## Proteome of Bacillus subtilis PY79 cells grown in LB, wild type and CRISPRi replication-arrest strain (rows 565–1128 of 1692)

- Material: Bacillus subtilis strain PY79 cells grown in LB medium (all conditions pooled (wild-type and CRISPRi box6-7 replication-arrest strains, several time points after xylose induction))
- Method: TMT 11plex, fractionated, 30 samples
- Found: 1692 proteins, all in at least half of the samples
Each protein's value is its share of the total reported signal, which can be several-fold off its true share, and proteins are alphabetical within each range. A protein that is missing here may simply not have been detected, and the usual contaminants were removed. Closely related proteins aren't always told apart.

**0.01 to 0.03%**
Gene name	Protein name
accC1	Biotin carboxylase 1
accD	Acetyl-coenzyme A carboxylase carboxyl transferase subunit beta
acoA	Acetoin:2,6-dichlorophenolindophenol oxidoreductase subunit alpha
acoL	Dihydrolipoyl dehydrogenase
acpS	Holo-[acyl-carrier-protein] synthase
acuA	Acetoin utilization protein AcuA
acyP	Acylphosphatase
addB	ATP-dependent helicase/deoxyribonuclease subunit B
adk	Adenylate kinase
albC	Putative ABC transporter ATP-binding protein AlbC
ampS	Aminopeptidase AmpS
aroE	Shikimate dehydrogenase (NADP(+))
azoR1	FMN-dependent NADH:quinone oxidoreductase 1
azr	FMN-dependent NADPH-azoreductase
bacB	H2HPP isomerase
bacG	NADPH-dependent reductase BacG
besA	Ferri-bacillibactin esterase BesA
bfmBAB	2-oxoisovalerate dehydrogenase subunit beta
bglA	Aryl-phospho-beta-D-glucosidase BglA
bmrA	Multidrug resistance ABC transporter ATP-binding/permease protein BmrA
bshB1	N-acetyl-alpha-D-glucosaminyl L-malate deacetylase 1
bslA	Biofilm-surface layer protein A
ccpN	Transcriptional repressor CcpN
cggR	Central glycolytic genes regulator
cheB	Protein-glutamate methylesterase/protein-glutamine glutaminase
cheV	Chemotaxis protein CheV
cheW	Chemotaxis protein CheW
coaE	Dephospho-CoA kinase
comEB	ComE operon protein 2
cspC	Cold shock protein CspC
cspR	Putative tRNA (cytidine(34)-2'-O)-methyltransferase
ctaC	Cytochrome c oxidase subunit 2
cwlO	Peptidoglycan DL-endopeptidase CwlO
cwlS	D-gamma-glutamyl-meso-diaminopimelic acid endopeptidase CwlS
cypB	Bifunctional cytochrome P450/NADPH--P450 reductase 2
cypD	Bifunctional cytochrome P450/NADPH--P450 reductase 1
dacA	D-alanyl-D-alanine carboxypeptidase DacA
dck	Deoxyadenosine/deoxycytidine kinase
ddl	D-alanine--D-alanine ligase
dfrA	Dihydrofolate reductase
dhbB	Isochorismatase
dinB	Protein DinB
dinG	3'-5' exonuclease DinG
disA	DNA integrity scanning protein DisA
divIB	Cell division protein DivIB
dnaB	Replicative helicase loading/DNA remodeling protein DnaB
dnaE	DNA polymerase III subunit alpha
dnaG	DNA primase
dnaI	Replicative helicase loader DnaI
dnaX	DNA polymerase III subunit tau
dnmA	DNA methyltransferase A
dxr	1-deoxy-D-xylulose 5-phosphate reductoisomerase
dynA	Dynamin-like protein A
ecfT	Energy-coupling factor transporter transmembrane protein EcfT
efeB	Deferrochelatase
era	GTPase Era
fabD	Malonyl CoA-acyl carrier protein transacylase
fadB	Probable enoyl-CoA hydratase
fadE	Probable acyl-CoA dehydrogenase
fadN	Probable 3-hydroxyacyl-CoA dehydrogenase
fadR	Fatty acid metabolism regulator protein
fapR	Transcription factor FapR
fhuC	Iron(3+)-hydroxamate import ATP-binding protein FhuC
flgL	Flagellar hook-associated protein 3
fliF	Flagellar M-ring protein
fliS	Flagellar secretion chaperone FliS
folC	Dihydrofolate synthase/folylpolyglutamate synthase
gabD	Succinate-semialdehyde dehydrogenase [NADP(+)]
gabT	Probable 4-aminobutyrate aminotransferase
galE	UDP-glucose 4-epimerase
galK	Galactokinase
gamA	Glucosamine-6-phosphate deaminase 2
gcvPB	Probable glycine dehydrogenase (decarboxylating) subunit 2
gcvT	Aminomethyltransferase
gdpP	Cyclic-di-AMP phosphodiesterase GdpP
ggaB	Minor teichoic acid biosynthesis protein GgaB
glnR	HTH-type transcriptional regulator GlnR
glpP	Glycerol uptake operon antiterminator regulatory protein
glpT	Glycerol-3-phosphate transporter
gmk	Guanylate kinase
gntK	Gluconokinase
greA	Transcription elongation factor GreA
gsaB	Glutamate-1-semialdehyde 2,1-aminomutase 2
helD	DNA helicase IV
hemA	Glutamyl-tRNA reductase
hemAT	Heme-based aerotactic transducer HemAT
hemE	Uroporphyrinogen decarboxylase
hepT	Heptaprenyl diphosphate synthase component II
hfq	RNA-binding protein Hfq
hmoA	Heme-degrading monooxygenase HmoA
hprK	HPr kinase/phosphorylase
htrA	Serine protease Do-like HtrA
iolE	Inosose dehydratase
iolJ	6-phospho-5-dehydro-2-deoxy-D-gluconate aldolase
iolR	HTH-type transcriptional regulator IolR
iolS	Aldo-keto reductase IolS
iolU	scyllo-inositol 2-dehydrogenase (NADP(+)) IolU
kapB	Kinase-associated lipoprotein B
khpB	RNA-binding protein KhpB
leuC	3-isopropylmalate dehydratase large subunit
liaH	Protein LiaH
lutP	L-lactate permease
lysA	Diaminopimelate decarboxylase
lytF	Peptidoglycan endopeptidase LytF
malP	PTS system maltose-specific EIICB component
malR	Transcriptional regulatory protein MalR
map	Methionine aminopeptidase 1
mapB	Methionine aminopeptidase 2
mccB	Cystathionine gamma-lyase
mcsA	Protein-arginine kinase activator protein
mcsB	Protein-arginine kinase
melA	Alpha-galactosidase
melR	HTH-type transcriptional repressor MelR
metC	Cystathionine beta-lyase MetC
metQ	Methionine-binding lipoprotein MetQ
mgtE	Magnesium transporter MgtE
mhqA	Putative ring-cleaving dioxygenase MhqA
miaA	tRNA dimethylallyltransferase
minJ	Cell division topological determinant MinJ
mleN	Malate-2H(+)/Na(+)-lactate antiporter
mnaA	UDP-N-acetylglucosamine 2-epimerase
mntR	HTH-type transcriptional regulator MntR
moaB	Molybdenum cofactor biosynthesis protein B
moaE	Molybdopterin synthase catalytic subunit
moeB	Molybdopterin-synthase adenylyltransferase
motB	Motility protein B
mreC	Cell shape-determining protein MreC
msmX	Oligosaccharides import ATP-binding protein MsmX
msrB	Peptide methionine sulfoxide reductase MsrB
mtaB	Threonylcarbamoyladenosine tRNA methylthiotransferase MtaB
murB	UDP-N-acetylenolpyruvoylglucosamine reductase
murE	UDP-N-acetylmuramoyl-L-alanyl-D-glutamate--2,6-diaminopimelate ligase
mutM	Formamidopyrimidine-DNA glycosylase
narG	Nitrate reductase alpha chain
nasD	Nitrite reductase [NAD(P)H]
ndoAI	Antitoxin EndoAI
nfrA1	FMN reductase (NADPH)
ogt	Methylated-DNA--protein-cysteine methyltransferase, constitutive
oppC	Oligopeptide transport system permease protein OppC
oppD	Oligopeptide transport ATP-binding protein OppD
oppF	Oligopeptide transport ATP-binding protein OppF
pabB	Aminodeoxychorismate synthase component 1
paiA	Spermidine/spermine N(1)-acetyltransferase
pbpD	Penicillin-binding protein 4
pbuG	Guanine/hypoxanthine permease PbuG
pckA	Phosphoenolpyruvate carboxykinase (ATP)
pcp	Pyrrolidone-carboxylate peptidase
pdxT	Pyridoxal 5'-phosphate synthase subunit PdxT
perR	Peroxide operon regulator
pgpH	Cyclic-di-AMP phosphodiesterase PgpH
phoR	Alkaline phosphatase synthesis sensor protein PhoR
pksJ	Polyketide synthase PksJ
pksL	Polyketide synthase PksL
pksM	Polyketide synthase PksM
pksS	Polyketide biosynthesis cytochrome P450 PksS
plsX	Phosphate acyltransferase
pnbA	Para-nitrobenzyl esterase
ppnKA	NAD kinase 1
ppsD	Plipastatin synthase subunit D
priA	Replication restart protein PriA
proI	Pyrroline-5-carboxylate reductase 2
prs	Ribose-phosphate pyrophosphokinase
punA	Purine nucleoside phosphorylase 1
purC	Phosphoribosylaminoimidazole-succinocarboxamide synthase
purD	Phosphoribosylamine--glycine ligase
purT	Formate-dependent phosphoribosylglycinamide formyltransferase
purU	Formyltetrahydrofolate deformylase
putB	Proline dehydrogenase 2
qoxA	Quinol oxidase subunit 2
radA	DNA repair protein RadA
rapG	Regulatory protein RapG
recG	ATP-dependent DNA helicase RecG
recJ	Single-stranded-DNA-specific exonuclease RecJ
recQ	ATP-dependent DNA helicase RecQ
recX	Regulatory protein RecX
remA	Extracellular matrix regulatory protein A
resB	Cytochrome c biogenesis protein ResB
resE	Sensor histidine kinase ResE
rex	Redox-sensing transcriptional repressor Rex
ribT	Protein RibT
rlmCD	23S rRNA (uracil-C(5))-methyltransferase RlmCD
rluB	Ribosomal large subunit pseudouridine synthase B
rnhA	14.7 kDa ribonuclease H-like protein
rnhC	Ribonuclease HIII
rnz	Ribonuclease Z
rocA	1-pyrroline-5-carboxylate dehydrogenase
rocD	Ornithine aminotransferase
rocG	Catabolic NAD-specific glutamate dehydrogenase RocG
rph	Rifampicin phosphotransferase
rpoY	DNA-directed RNA polymerase subunit epsilon
rqcP2	Ribosome-associated protein quality control protein P2
rsbRA	RsbT co-antagonist protein RsbRA
rsbT	Serine/threonine-protein kinase RsbT
rsbV	Anti-sigma-B factor antagonist
rsbW	Serine-protein kinase RsbW
rsmB	Probable ribosomal RNA small subunit methyltransferase B
ruvB	Holliday junction branch migration complex subunit RuvB
sbcC	Nuclease SbcCD subunit C
scmK	N-acetyl-S-(2-succino)cysteine monooxygenase
sigB	RNA polymerase sigma-B factor
sigH	RNA polymerase sigma-H factor
sigW	ECF RNA polymerase sigma factor SigW
sipT	Signal peptidase I T
sirB	Sirohydrochlorin ferrochelatase
speA	Arginine decarboxylase
speE	Polyamine aminopropyltransferase
spo0F	Sporulation initiation phosphotransferase F
spo0M	Sporulation-control protein spo0M
spoVS	Stage V sporulation protein S
sppA	Putative signal peptide peptidase SppA
spx	Global transcriptional regulator Spx
ssbB	Single-stranded DNA-binding protein B
suhB	Inositol-1-monophosphatase
tagC	Putative major teichoic acid biosynthesis protein C
tagV	Polyisoprenyl-teichoic acid--peptidoglycan teichoic acid transferase TagV
tcyA	L-cystine-binding protein TcyA
tcyB	L-cystine transport system permease protein TcyB
tcyP	L-cystine uptake protein TcyP
thiE	Thiamine-phosphate synthase
thiI	Probable tRNA sulfurtransferase
thiM	Hydroxyethylthiazole kinase
thyA2	Thymidylate synthase 2
tlpC	Methyl-accepting chemotaxis protein TlpC
tpx	Thiol peroxidase
trhP1	tRNA hydroxylation protein P1
trhP2	tRNA hydroxylation protein P2
trmFO	Methylenetetrahydrofolate--tRNA-(uracil-5-)-methyltransferase TrmFO
trmR	tRNA 5-hydroxyuridine methyltransferase
tsaB	tRNA threonylcarbamoyladenosine biosynthesis protein TsaB
tsaD	tRNA N6-adenosine threonylcarbamoyltransferase
tyrA	Prephenate dehydrogenase
uppP	Undecaprenyl-diphosphatase
uppS	Isoprenyl transferase
whiA	Probable cell division protein WhiA
xkdM	Phage-like element PBSX protein XkdM
xseA	Exodeoxyribonuclease 7 large subunit
yabN	Uncharacterized protein YabN
yacL	Uncharacterized PIN and TRAM-domain containing protein YacL
yacO	Putative TrmH family tRNA/rRNA methyltransferase YacO
yacP	Uncharacterized protein YacP
ybfG	Uncharacterized protein YbfG
ybxB	Uncharacterized protein YbxB
ycbG	Uncharacterized HTH-type transcriptional regulator YcbG
yceD	General stress protein 16U
yceE	Uncharacterized protein YceE
yckB	Probable ABC transporter extracellular-binding protein YckB
yclQ	Petrobactin-binding protein YclQ
ydbJ	Uncharacterized ABC transporter ATP-binding protein YdbJ
ydbM	Putative acyl-CoA dehydrogenase YdbM
yddR	UPF0173 protein YddR
ydfG	Uncharacterized protein YdfG
ydhC	Uncharacterized HTH-type transcriptional regulator YdhC
ydhE	Uncharacterized UDP-glucosyltransferase YdhE
ydiS	Type II restriction enzyme BsuMI component YdiS
yeeI	Probable transcriptional regulatory protein YeeI
yerA	Putative adenine deaminase YerA
yerC	Uncharacterized protein YerC
yesY	Probable rhamnogalacturonan acetylesterase YesY
yfhC	Putative NAD(P)H nitroreductase YfhC
yfiR	Uncharacterized HTH-type transcriptional regulator YfiR
yfjO	Uncharacterized RNA methyltransferase YfjO
yfkN	Trifunctional nucleotide phosphoesterase protein YfkN
yfmS	Putative sensory transducer protein YfmS
ygaC	Nucleoside triphosphate/diphosphate phosphatase
ygaD	Putative multidrug export ATP-binding/permease protein YgaD
ygxA	Uncharacterized protein YgxA
yhaA	Putative amidohydrolase YhaA
yhaM	3'-5' exoribonuclease YhaM
yhaN	Uncharacterized protein YhaN
yhaQ	Uncharacterized ABC transporter ATP-binding protein YhaQ
yhcH	Uncharacterized ABC transporter ATP-binding protein YhcH
yhdN	Aldo-keto reductase YhdN
yhdP	UPF0053 protein YhdP
yheG	Uncharacterized protein YheG
yheI	Probable multidrug resistance ABC transporter ATP-binding/permease protein YheI
yhfK	Uncharacterized sugar epimerase YhfK
yhfP	Putative quinone oxidoreductase YhfP
yisK	Oxaloacetate tautomerase YisK
yitL	Uncharacterized protein YitL
yitV	Putative esterase YitV
yjbM	GTP pyrophosphokinase YjbM
yjcK	Probable N-acetyltransferase YjcK
yjdI	Putative Cys-tRNA(Pro)/Cys-tRNA(Cys) deacylase YjdI
yjoB	Uncharacterized ATPase YjoB
yjqA	Uncharacterized protein YjqA
ykpB	Uncharacterized oxidoreductase YkpB
ykrA	Putative phosphatase YkrA
ykrK	Uncharacterized protein YkrK
yktB	UPF0637 protein YktB
ykuJ	Uncharacterized protein YkuJ
ykuM	Uncharacterized HTH-type transcriptional regulator YkuM
ykuR	N-acetyldiaminopimelate deacetylase
ykuU	Putative peroxiredoxin YkuU
ylbL	Uncharacterized protein YlbL
yloC	Endoribonuclease YloC
ylyB	Uncharacterized RNA pseudouridine synthase YlyB
ymaD	Uncharacterized protein YmaD
ymaE	Uncharacterized protein YmaE
ymcA	Uncharacterized protein YmcA
ymfI	Uncharacterized oxidoreductase YmfI
ynaJ	Uncharacterized symporter YnaJ
yncF	Deoxyuridine 5'-triphosphate nucleotidohydrolase YncF
yoaE	Probable oxidoreductase YoaE
yobI	Uncharacterized membrane protein YobI
yocD	Putative carboxypeptidase YocD
yodJ	Putative carboxypeptidase YodJ
ypiA	TPR repeat-containing protein YpiA
ypiB	UPF0302 protein YpiB
ypjD	Uncharacterized protein YpjD
ypoC	Uncharacterized protein YpoC
ypsC	Putative RNA methyltransferase YpsC
ypvA	Probable ATP-dependent helicase YpvA
yqaP	Uncharacterized protein YqaP
yqaR	Uncharacterized protein YqaR
yqeG	Probable phosphatase YqeG
yqhS	3-dehydroquinate dehydratase
yqiG	Probable NADH-dependent flavin oxidoreductase YqiG
yqiR	Putative sigma L-dependent transcriptional regulator YqiR
yqiS	Probable phosphate butyryltransferase
yqxC	Putative rRNA methyltransferase YqxC
yrbC	Probable transcriptional regulatory protein YrbC
yrhE	Putative formate dehydrogenase YrhE
yrrK	Putative pre-16S rRNA nuclease
yscB	Uncharacterized protein YscB
ysnB	Probable metallophosphoesterase YsnB
yszB	UPF0735 ACT domain-containing protein YszB
ytbE	Uncharacterized oxidoreductase YtbE
ytcD	Uncharacterized HTH-type transcriptional regulator YtcD
ytkK	Putative oxidoreductase YtkK
ytkL	UPF0173 metal-dependent hydrolase YtkL
ytkP	Probable cysteine synthase
ytlQ	Uncharacterized protein YtlQ
ytmB	Uncharacterized protein YtmB
ytnA	Uncharacterized amino acid permease YtnA
ytoI	Uncharacterized protein YtoI
ytpB	Tetraprenyl-beta-curcumene synthase
ytrF	ABC transporter permease YtrF
yttA	Uncharacterized membrane protein YttA
ytwF	Putative sulfurtransferase YtwF
yugP	Putative membrane protease YugP
yurQ	Uncharacterized protein YurQ
yusF	Uncharacterized protein YusF
yuxL	Uncharacterized peptidase YuxL
yuxO	Putative esterase ComA2
yvaG	Uncharacterized oxidoreductase YvaG
yvbJ	Uncharacterized membrane protein YvbJ
yvbK	Uncharacterized N-acetyltransferase YvbK
yvqK	Corrinoid adenosyltransferase
yvrD	Uncharacterized oxidoreductase YvrD
yvrH	Transcriptional regulatory protein YvrH
yvrO	Uncharacterized ABC transporter ATP-binding protein YvrO
yvyE	IMPACT family member YvyE
ywbC	Uncharacterized protein YwbC
ywgA	Uncharacterized protein YwgA
ywiB	Uncharacterized beta-barrel protein YwiB
ywnH	Putative phosphinothricin acetyltransferase YwnH
ywqD	Tyrosine-protein kinase YwqD
ywqJ	Toxin YwqJ
yxeI	Penicillin V acylase
yxxD	Immunity protein YxxD
yybB	Probable metallo-hydrolase YybB
yydB	Uncharacterized metallophosphoesterase-like protein YydB

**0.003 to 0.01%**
Gene	Description
abfA	Intracellular exo-alpha-(1->5)-L-arabinofuranosidase 1
adeC	Adenine deaminase
adhA	Probable formaldehyde dehydrogenase AdhA
albA	Antilisterial bacteriocin subtilosin biosynthesis protein AlbA
alsT	Amino-acid carrier protein AlsT
amhX	Amidohydrolase AmhX
appF	Oligopeptide transport ATP-binding protein AppF
argR	Arginine repressor
aroK	Shikimate kinase
artP	Arginine-binding extracellular protein ArtP
birA	Transcriptional regulator and biotin acetyl-CoA-carboxylase synthetase
brxA	Bacilliredoxin BrxA
cca	CCA-adding enzyme
coaD	Phosphopantetheine adenylyltransferase
csbB	Putative glycosyltransferase CsbB
ctpA	Carboxy-terminal processing protease CtpA
cydB	Cytochrome bd ubiquinol oxidase subunit 2
cysE	Serine acetyltransferase
cysH	Adenosine 5'-phosphosulfate reductase 1
cysJ	Sulfite reductase [NADPH] flavoprotein alpha-component
dapF	Diaminopimelate epimerase
dgk	Deoxyguanosine kinase
dltB	Teichoic acid D-alanyltransferase
dltE	Uncharacterized oxidoreductase DltE
dnaC	Replicative DNA helicase DnaC
dus2	Probable tRNA-dihydrouridine synthase 2
ecsB	Protein EcsB
epsI	Putative pyruvyl transferase EpsI
est	Carboxylesterase
fabZ	3-hydroxyacyl-[acyl-carrier-protein] dehydratase FabZ
fadA	3-ketoacyl-CoA thiolase
garD	Probable galactarate dehydratase (L-threo-forming)
gltT	Proton/sodium-glutamate symport protein
gmuE	Putative fructokinase
guaC	GMP reductase
hemZ	Oxygen-independent coproporphyrinogen-III oxidase-like protein HemZ
hepS	Heptaprenyl diphosphate synthase component I
holA	DNA polymerase III subunit delta
holB	DNA polymerase III subunit delta'
hrcA	Heat-inducible transcription repressor HrcA
htpX	Protease HtpX homolog
ilvB	Acetolactate synthase large subunit
iolI	Inosose isomerase
iolT	Major myo-inositol transporter IolT
ispA	Farnesyl diphosphate synthase
ispD	2-C-methyl-D-erythritol 4-phosphate cytidylyltransferase
ktrA	Ktr system potassium uptake protein A
leuA	2-isopropylmalate synthase
levE	PTS system fructose-specific EIIB component
lexA	LexA repressor
lgt	Phosphatidylglycerol--prolipoprotein diacylglyceryl transferase
licR	Probable licABCH operon regulator
licT	Transcription antiterminator LicT
ltaS1	Lipoteichoic acid synthase 1
maeA	NAD-dependent malic enzyme 2
maf	dTTP/UTP pyrophosphatase
mecA	Adapter protein MecA 1
menF	Isochorismate synthase MenF
metAA	Homoserine O-acetyltransferase
metN	Methionine import ATP-binding protein MetN
mgfK	Gluconeogenesis factor
mnmA	tRNA-specific 2-thiouridylase MnmA
moaA	GTP 3',8-cyclase
motA	Motility protein A
mreBH	Cell shape-determining protein MreBH
mrpF	Na(+)/H(+) antiporter subunit F
nagA	N-acetylglucosamine-6-phosphate deacetylase
nagP	PTS system N-acetylglucosamine-specific EIICB component
natA	ABC transporter ATP-binding protein NatA
natB	ABC transporter permease protein NatB
nrdI	Protein NrdI
nrnA	Bifunctional oligoribonuclease and PAP phosphatase NrnA
pbpA	Penicillin-binding protein 2A
pbpB	Penicillin-binding protein 2B
pbpE	Penicillin-binding protein 4*
pbpH	Penicillin-binding protein H
pbpX	Putative penicillin-binding protein PbpX
pksG	Polyketide biosynthesis 3-hydroxy-3-methylglutaryl-ACP synthase PksG
pksR	Polyketide synthase PksR
ppsA	Plipastatin synthase subunit A
ppsC	Plipastatin synthase subunit C
ppsE	Plipastatin synthase subunit E
proG	Pyrroline-5-carboxylate reductase 3
ptsH	Phosphocarrier protein HPr
pucG	(S)-ureidoglycine--glyoxylate transaminase
purR	Purine biosynthesis transcriptional repressor PurR
putR	Proline-responsive transcriptional activator PutR
pxpA	5-oxoprolinase subunit A
qcrB	Menaquinol:cytochrome c reductase cytochrome b subunit
queC	7-cyano-7-deazaguanine synthase
rapC	Regulatory protein RapC
rarA	Replication-associated recombination protein A
recD2	ATP-dependent RecD2 DNA helicase
rghR	HTH-type transcriptional repressor RghR
ribC	Bifunctional riboflavin kinase/FMN adenylyltransferase
rimP	Ribosome maturation factor RimP
rnhB	Ribonuclease HII
rnmV	Ribonuclease M5
rocR	Transcriptional activator RocR
rpoE	DNA-directed RNA polymerase subunit delta
rsiX	Anti-sigma-X factor RsiX
rsmI	Ribosomal RNA small subunit methyltransferase I
sacA	Sucrose-6-phosphate hydrolase
scmP	N-acetylcysteine deacetylase
scpB	Segregation and condensation protein B
sdaAB	Probable L-serine dehydratase, beta chain
sigX	ECF RNA polymerase sigma factor SigX
sinI	Protein SinI
sipS	Signal peptidase I S
soj	Sporulation initiation inhibitor protein Soj
spoIIIE	DNA translocase SpoIIIE
sucD	Succinate--CoA ligase [ADP-forming] subunit alpha
sufA	Uncharacterized protein SufA
sul	Dihydropteroate synthase
tlpB	Methyl-accepting chemotaxis protein TlpB
treR	HTH-type transcriptional regulator TreR
ugtP	Processive diacylglycerol beta-glucosyltransferase
ung	Uracil-DNA glycosylase
vpr	Minor extracellular protease Vpr
walK	Sensor histidine kinase WalK
xkdG	Putative prophage capsid protein XkdG
yaaN	Uncharacterized protein YaaN
yabD	Uncharacterized metal-dependent hydrolase YabD
yacD	Putative peptidyl-prolyl cis-trans isomerase YacD
ybfF	Uncharacterized protein YbfF
ycbR	Uncharacterized protein YcbR
yccF	Uncharacterized protein YccF
yceK	Uncharacterized HTH-type transcriptional regulator YceK
yclM	Aspartokinase 3
ycsA	Probable tartrate dehydrogenase/decarboxylase
ycsN	Uncharacterized oxidoreductase YcsN
ydaF	Putative ribosomal N-acetyltransferase YdaF
ydbT	UPF0699 transmembrane protein YdbT
ydfI	Transcriptional regulatory protein YdfI
ydgI	Putative NAD(P)H nitroreductase YdgI
ydiF	Putative ATP-binding protein YdiF
ydjG	Uncharacterized protein YdjG
ydjI	Uncharacterized protein YdjI
yeaC	Uncharacterized protein YeaC
yebC	Uncharacterized protein YebC
yeeF	Toxin YeeF
yezE	Uncharacterized HTH-type transcriptional regulator YezE
yezG	Immunity protein YezG
yfhM	AB hydrolase superfamily protein YfhM
yhaO	Uncharacterized metallophosphoesterase YhaO
yhcG	Uncharacterized ABC transporter ATP-binding protein YhcG
yhcT	Uncharacterized RNA pseudouridine synthase YhcT
yheA	UPF0342 protein YheA
yheB	UPF0754 membrane protein YheB
yhgE	Uncharacterized protein YhgE
yitH	Uncharacterized N-acetyltransferase YitH
yitI	Uncharacterized N-acetyltransferase YitI
yitU	5-amino-6-(5-phospho-D-ribitylamino)uracil phosphatase YitU
yjgC	Probable oxidoreductase YjgC
yjoA	Uncharacterized protein YjoA
yknZ	Uncharacterized ABC transporter permease YknZ
ykuP	Probable flavodoxin 2
ylbH	Putative rRNA methyltransferase YlbH
yneB	Resolvase homolog YneB
yobK	Immunity protein YobK
yozO	Uncharacterized protein YozO
ypfA	Uncharacterized protein YpfA
yplP	Putative sigma L-dependent transcriptional regulator YplP
yprA	Uncharacterized ATP-dependent helicase YprA
yqeM	Putative methyltransferase YqeM
yqfB	Membrane protein YqfB
yqiK	Uncharacterized protein YqiK
yqjA	Uncharacterized protein YqjA
yqjN	Uncharacterized protein YqjN
yrhF	Uncharacterized protein YrhF
ysmA	Uncharacterized protein YsmA
ytcJ	Putative amidohydrolase YtcJ
ytkD	Putative 8-oxo-dGTP diphosphatase YtkD
ytrB	ABC transporter ATP-binding protein YtrB
ytrE	ABC transporter ATP-binding protein YtrE
ytrP	Uncharacterized protein YtrP
ytzG	Uncharacterized RNA pseudouridine synthase YtzG
yuaD	Putative metal-sulfur cluster biosynthesis proteins YuaD
yueB	ESX secretion system protein YueB
yugH	Putative aminotransferase YugH
yugU	UPF0047 protein YugU
yukC	ESX secretion system protein YukC
yukE	Protein YukE
yumB	NADH dehydrogenase-like protein YumB
yunD	Uncharacterized metallophosphoesterase YunD
yurR	Uncharacterized oxidoreductase YurR
yutF	5'-nucleotidase YutF
yvcD	TPR repeat-containing protein YvcD
yvyI	Putative mannose-6-phosphate isomerase YvyI
ywlC	Threonylcarbamoyl-AMP synthase
ywlG	UPF0340 protein YwlG
ywnA	Putative HTH-type transcriptional regulator YwnA
ywpJ	Phosphatase YwpJ
ywqA	Putative ATP-dependent helicase/translocase YwqA
ywqF	UDP-glucose 6-dehydrogenase YwqF
ywrO	General stress protein 14
yxaD	Uncharacterized HTH-type transcriptional regulator YxaD
yxeM	Probable amino-acid-binding protein YxeM
yxkD	UPF0750 membrane protein YxkD
yybJ	Uncharacterized ABC transporter ATP-binding protein YybJ
yybR	Uncharacterized HTH-type transcriptional regulator YybR
yycH	Two-component system WalR/WalK regulatory protein YycH